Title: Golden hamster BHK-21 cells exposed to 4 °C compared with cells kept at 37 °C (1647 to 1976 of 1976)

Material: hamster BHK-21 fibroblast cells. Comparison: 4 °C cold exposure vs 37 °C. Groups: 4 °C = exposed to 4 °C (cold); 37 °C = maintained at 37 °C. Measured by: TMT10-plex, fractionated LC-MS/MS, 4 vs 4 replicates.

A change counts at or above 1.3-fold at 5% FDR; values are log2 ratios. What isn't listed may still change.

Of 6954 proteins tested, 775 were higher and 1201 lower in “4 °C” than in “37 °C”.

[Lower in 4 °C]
- Hk1, Hexokinase-1; -0.4, 4/4 agree, q=8e-07
- Ergic2, Endoplasmic reticulum-Golgi intermediate compartment protein; -0.4, 4/4 agree, q=7e-07
- Smpd1, Sphingomyelin phosphodiesterase; -0.4, 4/4 agree, q=1e-06
- LOC101840711, Unconventional myosin-Ig; -0.4, 4/4 agree, q=7e-07
- Daam1, Disheveled-associated activator of morphogenesis 1; -0.4, 4/4 agree, q=7e-07
- Nudt19, Acyl-coenzyme A diphosphatase NUDT19; -0.4, 4/4 agree, q=7e-07
- Mrgbp, MRG/MORF4L-binding protein; -0.4, 4/4 agree, q=0.0002
- Glmp, Glycosylated lysosomal membrane protein; -0.4, 4/4 agree, q=1e-05
- Gpr107, Protein GPR107 isoform X2; -0.4, 4/4 agree, q=0.0001
- Mrpl46, Large ribosomal subunit protein mL46; -0.4, 4/4 agree, q=6e-05
- Tmem104, Transmembrane protein 104; -0.4, 4/4 agree, q=2e-05
- Hnrnpu, Heterogeneous nuclear ribonucleoprotein U; -0.4, 4/4 agree, q=7e-07
- Trim72, Tripartite motif-containing protein 72; -0.4, 4/4 agree, q=8e-07
- Gar1, H/ACA ribonucleoprotein complex subunit; -0.4, 4/4 agree, q=7e-07
- Lmnb1, Lamin-B1; -0.4, 4/4 agree, q=7e-07
- March5, E3 ubiquitin-protein ligase MARCHF5; -0.4, 4/4 agree, q=0.001
- Pign, GPI ethanolamine phosphate transferase 1; -0.4, 4/4 agree, q=9e-07
- Nup214, Nuclear pore complex protein Nup214 isoform X2; -0.4, 4/4 agree, q=6e-06
- Slc44a1, Choline transporter-like protein; -0.4, 4/4 agree, q=6e-06
- Fh, Fumarate hydratase mitochondrial; -0.4, 4/4 agree, q=7e-07
- Mcu, Calcium uniporter protein; -0.4, 4/4 agree, q=6e-07
- B7-2, T-lymphocyte activation antigen CD86; -0.4, 4/4 agree, q=4e-06
- Ptrh2, peptidyl-tRNA hydrolase; -0.4, 4/4 agree, q=7e-07
- Adora1, Adenosine receptor A1; -0.4, 4/4 agree, q=7e-06
- Abhd6, Monoacylglycerol lipase ABHD6 isoform X2; -0.4, 4/4 agree, q=2e-06
- Atp9b, Phospholipid-transporting ATPase; -0.4, 4/4 agree, q=2e-06
- Lman1, Protein ERGIC-53; -0.4, 4/4 agree, q=7e-07
- Cdk5rap1, CDK5 regulatory subunit-associated protein 1; -0.4, 4/4 agree, q=4e-06
- Glce, heparosan-N-sulfate-glucuronate 5-epimerase; -0.4, 4/4 agree, q=8e-07
- Mia3, Melanoma inhibitory activity protein 3; -0.4, 4/4 agree, q=8e-07
- Pla2g15, Phospholipase A2 group XV; -0.4, 4/4 agree, q=7e-07
- Auh, Methylglutaconyl-CoA hydratase mitochondrial isoform X1; -0.4, 4/4 agree, q=7e-05
- Tysnd1, Peroxisomal leader peptide-processing protease; -0.4, 4/4 agree, q=1e-05
- Ddrgk1, DDRGK domain-containing protein 1; -0.4, 4/4 agree, q=2e-05
- Gprc5b, G-protein coupled receptor family C group 5 member B isoform X2; -0.4, 4/4 agree, q=2e-06
- Zmynd8, Protein kinase C-binding protein 1 isoform X14; -0.4, 4/4 agree, q=6e-07
- LOC101837114, Histone H2A; -0.4, 4/4 agree, q=0.0005
- Nup210, Nuclear pore membrane glycoprotein 210; -0.4, 4/4 agree, q=8e-07
- LOC101838438, Golgi pH regulator; -0.4, 4/4 agree, q=2e-06
- Mov10, RNA helicase; -0.4, 4/4 agree, q=8e-07
- Mmab, Cob(I)yrinic acid a c-diamide adenosyltransferase mitochondrial isoform X1; -0.4, 4/4 agree, q=8e-07
- Ano6, Anoctamin; -0.4, 4/4 agree, q=8e-07
- Mcat, Malonyl-CoA-acyl carrier protein transacylase mitochondrial; -0.4, 4/4 agree, q=5e-06
- Stx5, Syntaxin-5; -0.4, 4/4 agree, q=2e-05
- Mthfd1l, formate--tetrahydrofolate ligase; -0.4, 4/4 agree, q=7e-07
- Pars2, proline--tRNA ligase; -0.4, 4/4 agree, q=4e-06
- Grpel1, GrpE protein homolog; -0.4, 4/4 agree, q=7e-07
- Os9, Endoplasmic reticulum lectin; -0.4, 4/4 agree, q=2e-06
- Mrps12, Small ribosomal subunit protein uS12m; -0.4, 4/4 agree, q=0.0003
- LOC101841093, Carboxylic ester hydrolase; -0.4, 4/4 agree, q=2e-05
- Tmem47, Transmembrane protein 47; -0.4, 4/4 agree, q=7e-06
- Wnt10a, Protein Wnt; -0.4, 4/4 agree, q=9e-07
- Mrps31, Small ribosomal subunit protein mS31; -0.4, 4/4 agree, q=1e-05
- LOC101825065, Cytochrome b-c1 complex subunit 1 mitochondrial; -0.4, 4/4 agree, q=8e-07
- Rab32, Ras-related protein Rab; -0.4, 4/4 agree, q=1e-06
- Porcn, Protein-serine O-palmitoleoyltransferase porcupine; -0.4, 4/4 agree, q=3e-05
- Rab9b, Ras-related protein Rab-9B; -0.4, 4/4 agree, q=4e-06
- Tfpi, Tissue factor pathway inhibitor; -0.4, 4/4 agree, q=0.0002
- Plekhb2, Pleckstrin homology domain-containing family B member 2; -0.4, 4/4 agree, q=8e-05
- Prkcsh, Glucosidase 2 subunit beta; -0.4, 4/4 agree, q=0.0003
- Nfs1, cysteine desulfurase; -0.4, 4/4 agree, q=9e-07
- Trerf1, Transcriptional-regulating factor 1 isoform X9; -0.4, 4/4 agree, q=4e-06
- Lrp1, Prolow-density lipoprotein receptor-related protein 1; -0.4, 4/4 agree, q=8e-07
- Glyr1, Cytokine-like nuclear factor N-PAC; -0.4, 4/4 agree, q=9e-07
- Laptm4b, Lysosomal-associated transmembrane protein 4B; -0.4, 4/4 agree, q=0.002
- Erlin2, Erlin; -0.4, 4/4 agree, q=8e-07
- Syvn1, RING-type E3 ubiquitin transferase; -0.4, 4/4 agree, q=1e-06
- Rdh14, Retinol dehydrogenase 14; -0.4, 4/4 agree, q=9e-07
- Dnajb11, DnaJ homolog subfamily B member 11; -0.4, 4/4 agree, q=0.0002
- Efnb1, Ephrin-B1; -0.4, 4/4 agree, q=1e-06
- Lmna, Lamin; -0.4, 4/4 agree, q=9e-07
- Mrpl44, Large ribosomal subunit protein mL44; -0.4, 4/4 agree, q=9e-07
- Derl1, Derlin; -0.4, 4/4 agree, q=5e-06
- Chd3, DNA helicase; -0.4, 4/4 agree, q=9e-07
- Agpat4, 1-acyl-sn-glycerol-3-phosphate acyltransferase delta; -0.4, 4/4 agree, q=9e-07
- LOC106022979, Diacylglycerol kinase; -0.4, 4/4 agree, q=5e-06
- Slc25a5, ADP/ATP translocase; -0.4, 4/4 agree, q=9e-07
- Ptges2, Prostaglandin E synthase 2; -0.4, 4/4 agree, q=9e-07
- Aig1, Androgen-induced gene 1 protein isoform X6; -0.4, 4/4 agree, q=0.0001
- Brms1, Breast cancer metastasis-suppressor 1; -0.4, 4/4 agree, q=1e-06
- Ano10, Anoctamin; -0.4, 4/4 agree, q=8e-07
- Col5a2, Collagen alpha-2(V) chain; -0.4, 4/4 agree, q=8e-07
- Jam3, Junctional adhesion molecule C; -0.4, 4/4 agree, q=0.0002
- Dapk2, Death-associated protein kinase 2 isoform X2; -0.4, 4/4 agree, q=0.001
- Ncstn, Nicastrin; -0.4, 4/4 agree, q=9e-07
- Mcub, Calcium uniporter protein; -0.4, 4/4 agree, q=0.0003
- Slc30a7, Zinc transporter; -0.4, 4/4 agree, q=5e-06
- Syne1, Nesprin-1; -0.4, 4/4 agree, q=8e-07
- Snrpd1, Small nuclear ribonucleoprotein Sm D1; -0.4, 4/4 agree, q=3e-06
- Rp2, Protein XRP2; -0.4, 4/4 agree, q=7e-07
- Slmap, Sarcolemmal membrane-associated protein isoform X5; -0.4, 4/4 agree, q=9e-07
- Mrpl4, Large ribosomal subunit protein uL4m; -0.4, 4/4 agree, q=1e-06
- Slc38a7, Sodium-coupled neutral amino acid transporter 7; -0.4, 4/4 agree, q=1e-06
- LOC106023214, Zinc finger protein 592; -0.4, 4/4 agree, q=9e-05
- Rab33b, Ras-related protein Rab-33B; -0.4, 4/4 agree, q=1e-06
- Sec11c, Signal peptidase complex catalytic subunit SEC11; -0.4, 4/4 agree, q=7e-07
- Letm1, Mitochondrial proton/calcium exchanger protein; -0.4, 4/4 agree, q=9e-07
- Cenpc, Centromere protein C; -0.4, 4/4 agree, q=3e-06
- Acot9, Acyl-coenzyme A thioesterase 9 mitochondrial isoform X5; -0.4, 4/4 agree, q=9e-07
- LOC101827130, NADH dehydrogenase [ubiquinone] flavoprotein 1 mitochondrial; -0.4, 4/4 agree, q=8e-07
- Tspan6, Tetraspanin; -0.4, 4/4 agree, q=2e-05
- LOC101835754, Placenta-expressed transcript 1 protein; -0.4, 4/4 agree, q=4e-05
- Ttyh2, Protein tweety homolog; -0.4, 4/4 agree, q=9e-07
- Dbt, Dihydrolipoamide acetyltransferase component of pyruvate dehydrogenase complex; -0.4, 4/4 agree, q=9e-07
- Mtpap, Poly(A) RNA polymerase mitochondrial; -0.4, 4/4 agree, q=9e-07
- Coro6, Coronin; -0.4, 4/4 agree, q=2e-06
- Rab8a, Ras-related protein Rab-8A; -0.4, 4/4 agree, q=3e-05
- Parl, Presenilin-associated rhomboid-like protein mitochondrial; -0.4, 4/4 agree, q=2e-05
- Zdhhc20, Palmitoyltransferase; -0.4, 4/4 agree, q=4e-06
- Fgf13, Fibroblast growth factor; -0.4, 4/4 agree, q=0.002
- Fam210a, Protein FAM210A; -0.4, 4/4 agree, q=9e-07
- Kyat3, Kynurenine--oxoglutarate transaminase 3; -0.4, 4/4 agree, q=6e-06
- Ndufv3, NADH dehydrogenase [ubiquinone] flavoprotein 3 mitochondrial isoform X1; -0.4, 4/4 agree, q=1e-06
- Pdha1, Pyruvate dehydrogenase E1 component subunit alpha; -0.4, 4/4 agree, q=1e-06
- LOC101843888, NADPH--cytochrome P450 reductase; -0.4, 4/4 agree, q=1e-06
- Mrps26, Small ribosomal subunit protein mS26; -0.4, 4/4 agree, q=3e-06
- Prpf8, Pre-mRNA-processing-splicing factor 8; -0.4, 4/4 agree, q=9e-07
- Sacm1l, Phosphatidylinositol-3-phosphatase SAC1; -0.4, 4/4 agree, q=1e-06
- Strbp, Spermatid perinuclear RNA-binding protein; -0.4, 4/4 agree, q=3e-06
- Ccdc134, Coiled-coil domain-containing protein 134; -0.4, 4/4 agree, q=2e-06
- Dnaja3, DnaJ homolog subfamily A member 3 mitochondrial isoform X1; -0.4, 4/4 agree, q=1e-06
- Rnf185, E3 ubiquitin-protein ligase RNF; -0.4, 4/4 agree, q=5e-05
- Noc3l, Nucleolar complex protein 3 homolog; -0.4, 4/4 agree, q=4e-06
- Selenom, Selenoprotein M; -0.4, 4/4 agree, q=0.002
- LOC101834409, Cytochrome b-c1 complex subunit 2 mitochondrial; -0.4, 4/4 agree, q=9e-07
- Adam17, Disintegrin and metalloproteinase domain-containing protein 17 isoform X1; -0.4, 4/4 agree, q=1e-06
- Bola3, BolA-like protein 3; -0.4, 4/4 agree, q=1e-06
- Sytl4, Synaptotagmin-like protein 4 isoform X1; -0.4, 4/4 agree, q=2e-06
- Hibadh, 3-hydroxyisobutyrate dehydrogenase; -0.4, 4/4 agree, q=1e-06
- Wfs1, Wolframin; -0.4, 4/4 agree, q=9e-07
- Mbd2, Methyl-CpG-binding domain protein 2; -0.4, 4/4 agree, q=3e-05
- LOC101826421, Zinc finger protein 58-like; -0.4, 4/4 agree, q=2e-05
- Rab3d, Ras-related protein Rab-3; -0.4, 4/4 agree, q=1e-06
- Atp6ap1, V-type proton ATPase subunit S1; -0.4, 4/4 agree, q=2e-06
- Tbc1d1, TBC1 domain family member 1 isoform X3; -0.4, 4/4 agree, q=0.001
- Mrpl9, Large ribosomal subunit protein bL9m; -0.4, 4/4 agree, q=1e-06
- Ppa2, inorganic diphosphatase; -0.4, 4/4 agree, q=9e-07
- LOC101842632, Zinc finger MYM-type protein 4; -0.4, 4/4 agree, q=9e-07
- Clcn5, Chloride channel protein; -0.4, 4/4 agree, q=6e-06
- Iscu, Iron-sulfur cluster assembly enzyme ISCU mitochondrial; -0.4, 4/4 agree, q=9e-07
- Trmt10c, tRNA methyltransferase 10 homolog C; -0.4, 4/4 agree, q=1e-06
- LOC101825355, Guanine nucleotide-binding protein subunit alpha; -0.4, 4/4 agree, q=1e-06
- Gfm1, Elongation factor G mitochondrial; -0.4, 4/4 agree, q=1e-06
- Alg6, Alpha-1 3-glucosyltransferase; -0.4, 4/4 agree, q=6e-05
- LOC101830103, Cytochrome P450 4F5 isoform X1; -0.4, 4/4 agree, q=9e-07
- LOC101837400, PHD finger protein 12; -0.4, 4/4 agree, q=3e-05
- Ptpn1, Tyrosine-protein phosphatase non-receptor type; -0.4, 4/4 agree, q=9e-07
- Mrpl55, 39S ribosomal protein L55 mitochondrial; -0.4, 4/4 agree, q=2e-06
- Nmnat1, Nicotinamide-nucleotide adenylyltransferase; -0.4, 4/4 agree, q=9e-07
- Pmpcb, Mitochondrial-processing peptidase subunit beta; -0.4, 4/4 agree, q=9e-07
- Med8, Mediator of RNA polymerase II transcription subunit 8; -0.4, 4/4 agree, q=7e-06
- Cpt2, Carnitine O-palmitoyltransferase 2 mitochondrial; -0.4, 4/4 agree, q=1e-06
- Plod3, procollagen-lysine 5-dioxygenase; -0.4, 4/4 agree, q=1e-06
- Slc30a4, Zinc transporter 4; -0.4, 4/4 agree, q=3e-05
- Me2, Malic enzyme; -0.4, 4/4 agree, q=1e-06
- Ndufv2, NADH dehydrogenase [ubiquinone] flavoprotein 2 mitochondrial; -0.4, 4/4 agree, q=1e-06
- Prdm5, Zinc finger protein; -0.4, 4/4 agree, q=0.0002
- Slc16a1, Monocarboxylate transporter 1; -0.4, 4/4 agree, q=2e-06
- Jagn1, Protein jagunal homolog 1; -0.4, 4/4 agree, q=7e-05
- Tmem41b, Transmembrane protein 41B; -0.4, 4/4 agree, q=0.0001
- Bcap29, B-cell receptor-associated protein; -0.4, 4/4 agree, q=1e-06
- Zadh2, Prostaglandin reductase 3; -0.4, 4/4 agree, q=1e-06
- Glt8d1, Glycosyltransferase 8 domain-containing protein 1; -0.4, 4/4 agree, q=2e-05
- Pygm, Alpha-1 4 glucan phosphorylase; -0.4, 4/4 agree, q=0.001
- Slc30a5, Zinc transporter; -0.4, 4/4 agree, q=9e-07
- Slc9a9, Sodium/hydrogen exchanger; -0.4, 4/4 agree, q=0.0005
- Rap2b, Ras-related protein Rap-2; -0.4, 4/4 agree, q=3e-06
- Dhx37, Activating signal cointegrator 1 complex subunit 3; -0.4, 4/4 agree, q=1e-06
- Timm44, Mitochondrial import inner membrane translocase subunit TIM44; -0.4, 4/4 agree, q=1e-06
- Mrpl21, Large ribosomal subunit protein bL21m; -0.4, 4/4 agree, q=2e-06
- Tmem168, Transmembrane protein 168; -0.4, 4/4 agree, q=1e-06
- Mcur1, Mitochondrial calcium uniporter regulator 1 isoform X2; -0.4, 4/4 agree, q=2e-05
- Med16, Mediator of RNA polymerase II transcription subunit 16; -0.4, 4/4 agree, q=6e-06
- Yipf5, Protein YIPF; -0.4, 4/4 agree, q=1e-05
- LOC101844728, Golgin subfamily A member 5; -0.4, 4/4 agree, q=6e-06
- Pnpla6, Neuropathy target esterase; -0.4, 4/4 agree, q=2e-06
- LOC101823805, Translational activator of cytochrome c oxidase 1 isoform X2; -0.4, 4/4 agree, q=2e-05
- Ergic3, Endoplasmic reticulum-Golgi intermediate compartment protein; -0.4, 4/4 agree, q=1e-06
- Aifm2, Ferroptosis suppressor protein 1; -0.4, 4/4 agree, q=1e-05
- Slc9a7, Sodium/hydrogen exchanger 7 isoform X3; -0.4, 4/4 agree, q=1e-06
- Atp13a1, Manganese-transporting ATPase 13A1; -0.4, 4/4 agree, q=1e-06
- Dnajc3, DnaJ homolog subfamily C member 3; -0.4, 4/4 agree, q=1e-06
- Ptdss2, Phosphatidylserine synthase; -0.4, 4/4 agree, q=8e-05
- Nbas, Neuroblastoma-amplified sequence isoform X5; -0.4, 4/4 agree, q=1e-06
- Tbrg4, FAST kinase domain-containing protein 4; -0.4, 4/4 agree, q=1e-06
- Atpaf1, ATP synthase mitochondrial F1 complex assembly factor 1; -0.4, 4/4 agree, q=9e-07
- Lnpk, Endoplasmic reticulum junction formation protein lunapark; -0.4, 4/4 agree, q=1e-06
- Man2a2, Alpha-mannosidase; -0.4, 4/4 agree, q=0.0002
- Coq8b, Atypical kinase COQ8B mitochondrial; -0.4, 4/4 agree, q=5e-06
- Alg9, Mannosyltransferase; -0.4, 4/4 agree, q=1e-06
- Acp6, acid phosphatase; -0.4, 4/4 agree, q=0.0004
- Slc25a51, Solute carrier family 25 member 51; -0.4, 4/4 agree, q=8e-05
- COL6A3, Collagen alpha-3(VI) chain precursor; -0.4, 4/4 agree, q=0.03
- Opa3, Optic atrophy 3 protein isoform X2; -0.4, 4/4 agree, q=1e-05
- LOC101835483, Dynamin-1-like protein; -0.4, 4/4 agree, q=4e-05
- Mrpl20, 39S ribosomal protein L20 mitochondrial; -0.4, 4/4 agree, q=1e-06
- Dcakd, Dephospho-CoA kinase domain-containing protein; -0.4, 4/4 agree, q=1e-06
- Bmp5, Bone morphogenetic protein 5; -0.4, 4/4 agree, q=0.0001
- Coq5, 2-methoxy-6-polyprenyl-1 4-benzoquinol methylase mitochondrial; -0.4, 4/4 agree, q=1e-06
- Bche, Carboxylic ester hydrolase; -0.4, 4/4 agree, q=0.0005
- Tmem33, Transmembrane protein 33 isoform X2; -0.4, 4/4 agree, q=9e-05
- Lpcat4, Lysophospholipid acyltransferase LPCAT4; -0.4, 4/4 agree, q=1e-06
- Rdh13, Retinol dehydrogenase 13; -0.4, 4/4 agree, q=3e-06
- Mpv17, Protein Mpv17; -0.4, 4/4 agree, q=2e-05
- Pycr2, Pyrroline-5-carboxylate reductase; -0.4, 4/4 agree, q=1e-06
- Dhx9, RNA helicase; -0.4, 4/4 agree, q=1e-06
- Atp5d, ATP synthase F1 subunit delta; -0.4, 4/4 agree, q=1e-06
- Bgn, Biglycan; -0.4, 4/4 agree, q=3e-06
- Hspa13, Heat shock 70 kDa protein 13; -0.4, 4/4 agree, q=3e-05
- LOC101825327, Metal transporter; -0.4, 4/4 agree, q=1e-06
- Itgb8, Integrin beta; -0.4, 4/4 agree, q=2e-06
- Celf2, CUGBP Elav-like family member 2; -0.4, 4/4 agree, q=1e-06
- Nme3, Nucleoside diphosphate kinase; -0.4, 4/4 agree, q=3e-06
- Fastkd5, FAST kinase domain-containing protein 5 mitochondrial; -0.4, 4/4 agree, q=2e-06
- Pgm2l1, Glucose 1 6-bisphosphate synthase; -0.4, 4/4 agree, q=1e-06
- Htra2, Serine protease HTRA2 mitochondrial; -0.4, 4/4 agree, q=8e-06
- Acsl1, Long-chain-fatty-acid--CoA ligase; -0.4, 4/4 agree, q=1e-06
- Tacc1, Transforming acidic coiled-coil-containing protein 1 isoform X2; -0.4, 4/4 agree, q=2e-05
- Pofut1, GDP-fucose protein O-fucosyltransferase 1; -0.4, 4/4 agree, q=2e-06
- Rab14, Ras-related protein Rab-14; -0.4, 4/4 agree, q=1e-06
- Agk, Acylglycerol kinase mitochondrial; -0.4, 4/4 agree, q=1e-06
- Pycr1, Pyrroline-5-carboxylate reductase; -0.4, 4/4 agree, q=1e-06
- Foxred1, FAD-dependent oxidoreductase domain-containing protein 1; -0.4, 4/4 agree, q=3e-06
- Pgap1, GPI inositol-deacylase; -0.4, 4/4 agree, q=1e-06
- Anxa6, Annexin; -0.4, 4/4 agree, q=6e-05
- P3h1, procollagen-proline 3-dioxygenase; -0.4, 4/4 agree, q=9e-06
- Ptgis, Prostacyclin synthase; -0.4, 4/4 agree, q=1e-06
- Matr3, Matrin-3 isoform X1; -0.4, 4/4 agree, q=1e-06
- Slc25a17, Peroxisomal membrane protein PMP34; -0.4, 4/4 agree, q=1e-05
- Atp5j2, ATP synthase subunit f mitochondrial; -0.4, 4/4 agree, q=3e-06
- Vangl1, Vang-like protein; -0.4, 4/4 agree, q=5e-06
- Ndufa7, NADH dehydrogenase [ubiquinone] 1 alpha subcomplex subunit 7; -0.4, 4/4 agree, q=3e-05
- Scfd1, Sec1 family domain-containing protein 1; -0.4, 4/4 agree, q=1e-06
- Mrpl43, Large ribosomal subunit protein mL43; -0.4, 4/4 agree, q=1e-06
- Zfpl1, Zinc finger protein-like 1; -0.4, 4/4 agree, q=3e-05
- Fads1, Fatty acid desaturase 1 isoform X1; -0.4, 4/4 agree, q=2e-06
- Prkca, Protein kinase C; -0.4, 4/4 agree, q=1e-06
- Anxa4, Annexin; -0.4, 4/4 agree, q=1e-06
- Mks1, Meckel syndrome type 1 protein isoform X1; -0.4, 4/4 agree, q=4e-06
- Dhtkd1, 2-oxoadipate dehydrogenase complex component E1; -0.4, 4/4 agree, q=0.0001
- LOC101836590, Rho guanine nucleotide exchange factor 11; -0.4, 4/4 agree, q=2e-05
- LOC101839336, Isochorismatase domain-containing protein 2; -0.4, 4/4 agree, q=5e-05
- Ilf3, Interleukin enhancer-binding factor 3 isoform X5; -0.4, 4/4 agree, q=0.0003
- Myof, Myoferlin isoform X4; -0.4, 4/4 agree, q=1e-06
- Stx4, Syntaxin-4 isoform X2; -0.4, 4/4 agree, q=1e-06
- Erh, Enhancer of rudimentary homolog; -0.4, 4/4 agree, q=2e-05
- Mrps11, 28S ribosomal protein S11 mitochondrial; -0.4, 4/4 agree, q=2e-06
- Stoml1, Stomatin-like protein 1 isoform X2; -0.4, 4/4 agree, q=2e-06
- Tomm70, Mitochondrial import receptor subunit TOM70; -0.4, 4/4 agree, q=1e-06
- Cpne2, Copine-2; -0.4, 4/4 agree, q=1e-06
- Atrn, Attractin; -0.4, 4/4 agree, q=9e-06
- Tor1a, Torsin; -0.4, 4/4 agree, q=1e-06
- Snrnp200, U5 small nuclear ribonucleoprotein 200 kDa helicase; -0.4, 4/4 agree, q=1e-06
- Ano8, Anoctamin; -0.4, 4/4 agree, q=0.0004
- Ogfod3, 2-oxoglutarate and iron-dependent oxygenase domain-containing protein 3; -0.4, 4/4 agree, q=1e-05
- Ndufs8, NADH dehydrogenase [ubiquinone] iron-sulfur protein 8 mitochondrial; -0.4, 4/4 agree, q=2e-06
- Rcc1, Regulator of chromosome condensation; -0.4, 4/4 agree, q=1e-06
- Yipf4, Protein YIPF; -0.4, 4/4 agree, q=6e-06
- Hnrnpr, Heterogeneous nuclear ribonucleoprotein R isoform X2; -0.4, 4/4 agree, q=1e-06
- Numbl, Numb-like protein isoform X2; -0.4, 4/4 agree, q=0.0003
- Mtx1, Metaxin-1; -0.4, 4/4 agree, q=1e-06
- Dbn1, Drebrin isoform X2; -0.4, 4/4 agree, q=2e-06
- Mtif2, Translation initiation factor IF-2 mitochondrial; -0.4, 4/4 agree, q=1e-06
- Rnaset2, Ribonuclease T2; -0.4, 4/4 agree, q=4e-05
- LOC106021785, Pyrin domain-containing protein 3-like isoform X1; -0.4, 4/4 agree, q=2e-06
- Pex3, Peroxisomal assembly protein PEX3; -0.4, 4/4 agree, q=1e-06
- Hspe1, 10 kDa heat shock protein mitochondrial; -0.4, 4/4 agree, q=1e-05
- LOC101825465, Transmembrane emp24 domain-containing protein 4; -0.4, 4/4 agree, q=1e-06
- Tmed3, Transmembrane emp24 domain-containing protein 3; -0.4, 4/4 agree, q=2e-06
- Poldip2, Polymerase delta-interacting protein 2; -0.4, 4/4 agree, q=1e-05
- C1qbp, Complement component 1 Q subcomponent-binding protein mitochondrial; -0.4, 4/4 agree, q=2e-06
- LOC106022258, Zinc finger protein 878-like; -0.4, 4/4 agree, q=4e-05
- Eogt, EGF domain-specific O-linked N-acetylglucosamine transferase; -0.4, 4/4 agree, q=2e-06
- Hm13, Minor histocompatibility antigen H13 isoform X1; -0.4, 4/4 agree, q=1e-06
- Med23, Mediator of RNA polymerase II transcription subunit 23; -0.4, 4/4 agree, q=2e-06
- Dhodh, Dihydroorotate dehydrogenase (quinone) mitochondrial; -0.4, 4/4 agree, q=2e-06
- Elmsan1, ELM2 and SANT domain-containing protein 1 isoform X1; -0.4, 4/4 agree, q=2e-06
- Ndufaf1, Complex I intermediate-associated protein 30 mitochondrial; -0.4, 4/4 agree, q=5e-06
- LOC101837502, Cell division cycle and apoptosis regulator protein 1-like; -0.4, 4/4 agree, q=2e-06
- Nxf1, Nuclear RNA export factor 1; -0.4, 4/4 agree, q=2e-06
- Atp6ap2, Renin receptor; -0.4, 4/4 agree, q=6e-06
- LOC101844656, AFG3-like protein 1; -0.4, 4/4 agree, q=1e-06
- Rras, Ras-related protein R-Ras; -0.4, 4/4 agree, q=1e-06
- Mars2, Methionine--tRNA ligase mitochondrial; -0.4, 4/4 agree, q=1e-05
- Snrnp40, U5 small nuclear ribonucleoprotein 40 kDa protein; -0.4, 4/4 agree, q=2e-06
- Mrps28, 28S ribosomal protein S28 mitochondrial; -0.4, 4/4 agree, q=2e-06
- LOC101842475, Cytochrome b5; -0.4, 4/4 agree, q=4e-06
- Phf14, PHD finger protein 14 isoform X4; -0.4, 4/4 agree, q=2e-06
- Serinc3, Serine incorporator 3; -0.4, 4/4 agree, q=0.0001
- Brd1, Bromodomain-containing protein 1 isoform X5; -0.4, 4/4 agree, q=2e-05
- Rtn4ip1, Reticulon-4-interacting protein 1 mitochondrial isoform X2; -0.4, 4/4 agree, q=4e-06
- Mrps24, 28S ribosomal protein S24 mitochondrial; -0.4, 4/4 agree, q=2e-06
- LOC101840908, ATP-dependent DNA helicase Q5; -0.4, 4/4 agree, q=4e-06
- Ciz1, Cip1-interacting zinc finger protein; -0.4, 4/4 agree, q=5e-06
- Mtf2, Metal-response element-binding transcription factor 2 isoform X1; -0.4, 4/4 agree, q=0.0001
- Zeb1, zinc finger E-box-binding homeobox 1; -0.4, 4/4 agree, q=4e-05
- Oat, Ornithine aminotransferase; -0.4, 4/4 agree, q=2e-06
- Atp7a, P-type Cu(+) transporter; -0.4, 4/4 agree, q=2e-06
- LOC101843384, Guanine nucleotide-binding protein G(I)/G(S)/G(T) subunit beta-1; -0.4, 4/4 agree, q=6e-06
- Hps6, Hermansky-Pudlak syndrome 6 protein homolog; -0.4, 4/4 agree, q=6e-06
- Safb, Scaffold attachment factor B1; -0.4, 4/4 agree, q=2e-06
- Lpcat1, Lysophosphatidylcholine acyltransferase 1; -0.4, 4/4 agree, q=8e-05
- Trps1, Zinc finger transcription factor Trps1; -0.4, 4/4 agree, q=8e-05
- Ndufb6, NADH dehydrogenase [ubiquinone] 1 beta subcomplex subunit 6; -0.4, 4/4 agree, q=0.0001
- Mrps2, 28S ribosomal protein S2 mitochondrial; -0.4, 4/4 agree, q=2e-06
- Rab4a, Ras-related protein Rab-4; -0.4, 4/4 agree, q=2e-06
- Anxa2, Annexin; -0.4, 4/4 agree, q=2e-06
- COX2, Cytochrome c oxidase subunit 2; -0.4, 4/4 agree, q=3e-06
- Foxj2, Forkhead box protein J2 isoform X2; -0.4, 4/4 agree, q=0.0001
- Cers5, Ceramide synthase 5; -0.4, 4/4 agree, q=7e-06
- Reep3, Receptor expression-enhancing protein; -0.4, 4/4 agree, q=2e-06
- Tmem160, Transmembrane protein 160 isoform X1; -0.4, 4/4 agree, q=0.003
- Lrpprc, Leucine-rich PPR motif-containing protein mitochondrial; -0.4, 4/4 agree, q=2e-06
- Dpm3, Dolichol-phosphate mannosyltransferase subunit 3; -0.4, 4/4 agree, q=0.0003
- Gtf2h3, General transcription factor IIH subunit 3; -0.4, 4/4 agree, q=5e-05
- Aldh4a1, Multifunctional fusion protein; -0.4, 4/4 agree, q=2e-06
- Marf1, Meiosis regulator and mRNA stability factor 1; -0.4, 4/4 agree, q=1e-05
- Mrpl27, 39S ribosomal protein L27 mitochondrial; -0.4, 4/4 agree, q=3e-06
- CUNH16orf58, RUS1 family protein C16orf58 homolog; -0.4, 4/4 agree, q=6e-06
- Tomm22, Mitochondrial import receptor subunit TOM22 homolog; -0.4, 4/4 agree, q=2e-06
- Cacna2d1, Voltage-dependent calcium channel subunit alpha-2/delta-1; -0.4, 4/4 agree, q=2e-06
- Gadd45gip1, Large ribosomal subunit protein mL64; -0.4, 4/4 agree, q=3e-06
- Lbr, Delta(14)-sterol reductase LBR; -0.4, 4/4 agree, q=2e-06
- Pelp1, Proline- glutamic acid- and leucine-rich protein 1; -0.4, 4/4 agree, q=4e-06
- Soat1, O-acyltransferase; -0.4, 4/4 agree, q=2e-06
- Rab35, Ras-related protein Rab-35 isoform X1; -0.4, 4/4 agree, q=2e-06
- LOC101838729, THO complex subunit 5 homolog; -0.4, 4/4 agree, q=2e-06
- Abhd17b, Alpha/beta hydrolase domain-containing protein 17B; -0.4, 4/4 agree, q=0.0004
- Elmod2, ELMO domain-containing protein 2; -0.4, 4/4 agree, q=2e-05
- Ilf2, Interleukin enhancer-binding factor 2; -0.4, 4/4 agree, q=2e-06